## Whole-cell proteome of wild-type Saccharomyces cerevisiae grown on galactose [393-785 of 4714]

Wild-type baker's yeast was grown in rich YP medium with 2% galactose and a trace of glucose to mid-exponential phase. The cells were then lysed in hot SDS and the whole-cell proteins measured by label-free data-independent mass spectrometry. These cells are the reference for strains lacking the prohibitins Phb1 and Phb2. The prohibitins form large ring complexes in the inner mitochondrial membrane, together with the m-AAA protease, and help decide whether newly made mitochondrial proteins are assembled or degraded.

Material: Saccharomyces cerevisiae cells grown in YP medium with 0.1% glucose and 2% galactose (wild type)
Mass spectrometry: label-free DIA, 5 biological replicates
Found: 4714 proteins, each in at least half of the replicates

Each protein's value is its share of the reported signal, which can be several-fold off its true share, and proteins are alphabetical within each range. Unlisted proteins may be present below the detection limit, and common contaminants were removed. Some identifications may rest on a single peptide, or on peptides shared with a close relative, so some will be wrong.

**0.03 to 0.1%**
ABP1 [P15891]
ACH1 [P32316]
ACO2 [P39533]
ADE16 [P54113]
ADE3/MIS1 [P07245]
ADE57 [P07244]
ADH3 [P07246]
ARG7 [Q04728]
ARP7 [Q12406]
ASN2 [P49090]
AYR1 [P40471]
BCY1 [P07278]
CCT7 [P42943]
CCT8 [P47079]
COX1 [P00401]
COX5A [P00424]
CPR6 [P53691]
CRP1 [P38845]
CTR1 [P49573]
CYC1/CYC7 [P00044]
DAK1 [P54838]
DBP2 [P24783]
DHH1 [P39517]
DLD1 [P32891]
DLD3 [P39976]
DYS1 [P38791]
ERG11 [P10614]
ERV14 [P53173]
FPR3/FPR4 [P38911]
FRS2 [P15625]
FUN12 [P39730]
GPD2 [P41911]
GUT2 [P32191]
HFA1/ACC1 [P32874]
HOM3 [P10869]
HSP10 [P38910]
HTS1 [P07263]
ILS1 [P09436]
ILV1 [P00927]
IMD2/IMD3 [P38697]
IMD3 [P50095]
KAP123 [P40069]
KES1 [P35844]
LYS9 [P38999]
MCK1 [P21965]
MES1 [P00958]
MIC10 [Q96VH5]
MIC60 [P36112]
MRT4 [P33201]
MSR1/YDR341C [P38714]
NHP6B [P11633]
NTH2 [P35172]
OM45 [P16547]
PAA1 [Q12447]
PDX3 [P38075]
PGM1/PGM2 [P33401]
PMI40 [P29952]
PRB1 [P09232]
PRE5 [P40302]
PRE7 [P23724]
PRE9 [P23638]
PRO3 [P32263]
PRX1 [P34227]
PST2 [Q12335]
PUP2 [P32379]
PYP1 [P53981]
RAD23 [P32628]
RIB4 [P50861]
RLI1 [Q03195]
RPG1 [P38249]
RPL36A [P05745]
RPN2 [P32565]
RPP1A [P05318]
RPS29B [P41058]
RPT1 [P33299]
RPT5 [P33297]
RPT6 [Q01939]
RVB1 [Q03940]
RVS161 [P25343]
SAM2 [P19358]
SAM4 [Q08985]
SCS2 [P40075]
SER3 [P40054]
SHM2 [P37291]
SMY2 [P32909]
SNU13 [P39990]
SRO9 [P25567]
SSO1/SSO2 [P32867]
SUI3 [P09064]
THR1 [P17423]
TRP5 [P00931]
TUB1/TUB3 [P09733]
UBA1 [P22515]
VPS1 [P21576]
VPS30 [Q02948]
VTC4 [P47075]
YJL045W/SDH1 [P47052]
YPT31/YPT32 [P38555]
ZWF1 [P11412]

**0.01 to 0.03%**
ABF2 [Q02486]
ADE1 [P27616]
ADE13 [Q05911]
ADE6 [P38972]
ADH6 [Q04894]
ADK1 [P07170]
ADO1 [P47143]
AGX1 [P43567]
ALO1 [P54783]
APA1 [P16550]
APE1 [P14904]
APE2 [P32454]
APE4 [P38821]
APT1 [P49435]
ARA1 [P38115]
ARC19 [P33204]
ARC35 [P53731]
ARC40 [P38328]
ARP2 [P32381]
ARP3 [P47117]
BAT2 [P47176]
BLM10 [P43583]
BRX1 [Q08235]
CAP1 [P28495]
CAP2 [P13517]
CAR2 [P07991]
CBR1 [P38626]
CCT2 [P39076]
CCT3 [P39077]
CCT4 [P39078]
CCT5 [P40413]
CCT6 [P39079]
CDC12 [P32468]
CDC28/PHO85 [P00546]
CDC3 [P32457]
CDC33 [P07260]
CHC1 [P22137]
CLU1 [Q03690]
COA1 [P40452]
COP1 [P53622]
COQ5 [P49017]
COX13 [P32799]
COX4 [P04037]
COX6 [P00427]
CPS1 [P27614]
CRN1 [Q06440]
CUB1 [Q08977]
CUE5 [Q08412]
CYB2 [P00175]
DBP3 [P20447]
DBP5 [P20449]
DDR48 [P18899]
DLD2 [P46681]
DPH5 [P32469]
EIS1 [Q05050]
ELO3 [P40319]
ELP3 [Q02908]
EMI2 [Q04409]
EMP24 [P32803]
ERG9 [P29704]
ERP1 [Q05359]
FAA1 [P30624]
FAA4 [P47912]
FOL2 [P51601]
FPR1 [P20081]
FSH1 [P38777]
FYV4 [P38783]
GAL3 [P13045]
GAR1 [P28007]
GAS5 [Q08193]
GCN1 [P33892]
GCS1 [P35197]
GDH2 [P33327]
GDI1 [P39958]
GET3 [Q12154]
GFA1 [P14742]
GLN4 [P13188]
GNP1 [P48813]
GOR1 [P53839]
GPB1 [Q08886]
GPH1 [P06738]
GRE3 [P38715]
GRX1 [P25373]
GSF2 [Q04697]
GTT1 [P40582]
HCH1 [P53834]
HIS5 [P07172]
HPF1 [Q05164]
HPT1 [Q04178]
HRI1 [Q05905]
HSP12 [P22943]
HSP78 [P33416]
HYR1 [P40581]
IDI1 [P15496]
IDP2 [P41939]
IFA38 [P38286]
IMG1 [P25626]
ISD11 [Q6Q560]
IST2 [P38250]
KAE1 [P36132]
KTR1 [P27810]
KTR3 [P38130]
LHP1 [P33399]
LIA1 [P47120]
LOT5 [P34234]
LSM12 [P38828]
LYS1 [P38998]
LYS2 [P07702]
MAE1 [P36013]
MAM33 [P40513]
MAS1 [P10507]
MDH3 [P32419]
MEF1 [P25039]
MET10 [P39692]
MET14 [Q02196]
MET22 [P32179]
MET3 [P08536]
MET5 [P47169]
MEU1 [Q07938]
MGE1 [P38523]
MIA40 [P36046]
MKT1 [P40850]
MMF1 [P40185]
MRP1 [P10662]
MRPL13 [Q02204]
MRPL25 [P23369]
MRPL40 [P36534]
MRPL8 [P22353]
MSS116 [P15424]
MVD1 [P32377]
NAP1 [P25293]
NCE103 [P53615]
NCP1 [P16603]
NEW1 [Q08972]
NHP2 [P32495]
NIP7 [Q08962]
NOC2 [P39744]
NOG1 [Q02892]
NOP2 [P40991]
NOP9 [P47077]
NPA3 [P47122]
NPC2 [Q12408]
NPT1 [P39683]
NSP1 [P14907]
NUG1 [P40010]
OYE2 [Q03558]
PAM17 [P36147]
PEX11 [Q12462]
PHB1 [P40961]
PHB2 [P50085]
PHO5/PHO3 [P00635]
PHO84 [P25297]
PHO86 [P46956]
PNC1 [P53184]
POM33 [Q12164]
PRE1 [P22141]
PRE2 [P30656]
PRE6 [P40303]
PRE8 [P23639]
PRK1 [P40494]
PRO2 [P54885]
PRS1 [P32895]
PRS4 [P38063]
PUB1 [P32588]
PUF6 [Q04373]
PUP3 [P25451]
PYC2 [P32327]
QCR7 [P00128]
QCR9 [P22289]
QNS1 [P38795]
RAS2 [P01120]
RBG1 [P39729]
RDI1 [Q12434]
REH1 [Q06709]
RET2 [P43621]
REX3 [Q12090]
RFC3 [P38629]
RHO3 [Q00245]
RIB5 [P38145]
RIM1 [P32445]
RLP7 [P40693]
RNA1 [P11745]
RNR1 [P21524]
RPA49 [Q01080]
RPB2 [P08518]
RPC10 [P40422]
RPF2 [P36160]
RPL43A/RPL43B [P0CX25]
RPN1 [P38764]
RPN11 [P43588]
RPN13 [O13563]
RPN3 [P40016]
RPN5 [Q12250]
RPN6 [Q12377]
RPN7 [Q06103]
RPN8 [Q08723]
RPS26B [P39939]
RPT2 [P40327]
RPT4 [P53549]
RSC8 [P43609]
RSM23 [Q01163]
RVB2 [Q12464]
SCL1 [P21243]
SCW4 [P53334]
SEC13 [Q04491]
SEC23 [P15303]
SEC24 [P40482]
SEC26 [P41810]
SEC27 [P41811]
SEC31 [P38968]
SEC63 [P14906]
SED4 [P25365]
SEY1 [Q99287]
SFA1 [P32771]
SFM1 [Q12314]
SGT2 [Q12118]
SHP1 [P34223]
SKP1 [P52286]
SLA1 [P32790]
SMT3 [Q12306]
SNC2 [P33328]
SNZ1 [Q03148]
SNZ3/SNZ1 [P43545]
SOD1 [P00445]
SOL2 [P37262]
SOL3 [P38858]
SPF1 [P39986]
SPT6 [P23615]
SRM1 [P21827]
SRP1 [Q02821]
SRP40 [P32583]
SRP72 [P38688]
SRV2 [P17555]
SSB2 [P40150]
SSO2 [P39926]
SUC2 [P00724]
SVF1 [Q05515]
SWI3 [P32591]
SXM1 [Q04175]
TAF14 [P35189]
TCP1 [P12612]
THO1 [P40040]
TIF11 [P38912]
TIF34 [P40217]
TIM44 [Q01852]
TMA20 [P89886]
TMA22 [P47089]
TMA46 [Q12000]
TOM20 [P35180]
TOM22 [P49334]
TOM70 [P07213]
TPM1 [P17536]
TPS2 [P31688]
TRP2 [P00899]
TRP3 [P00937]
TUP1 [P16649]
TY1B-MR1/TY2B-OR1/TY1B-NL2 [Q04214]
TY2B-OR1 [Q12113]
UBC1 [P21734]
UBC4 [P15731]
UGA1 [P17649]
URA1 [P28272]
URA6 [P15700]
UTP9 [P38882]
VMA10 [P48836]
VMA13 [P41807]
VMA6 [P32366]
VPH1 [P32563]
VPS21/YPT52/YPT53 [P36017]
VTC2/VTC3 [P43585]
VTC3 [Q02725]
WRS1 [Q12109]
YBR053C [P38235]
YCK1/YCK2 [P23291]
YET3 [Q07451]
YGR054W [P53235]
YGR130C [P53278]
YHI9 [P38765]
YKT6 [P36015]
YLR179C [Q06252]
YML6 [P51998]
YMR099C [Q03161]
YMR315W [Q04869]
YNL247W [P53852]
YNR021W [P53723]
YPL067C [Q02754]
YPL225W [Q08971]
YPR010C-A [A5Z2X5]
YPR1 [Q12458]
YPR148C [Q06523]
YPT7 [P32939]
YRA2 [P36036]
YRB1 [P41920]
YSA1 [Q01976]